Title: Danio rerio itm1 integral membrane protein 1

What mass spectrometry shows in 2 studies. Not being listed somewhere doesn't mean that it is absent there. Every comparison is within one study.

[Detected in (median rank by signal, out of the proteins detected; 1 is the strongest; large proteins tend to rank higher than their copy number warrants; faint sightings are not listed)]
embryo — #1200 of 7700 (1 study)
atrium — #3000 of 5300 (1 study)
ventricle — #3400 of 5000 (1 study)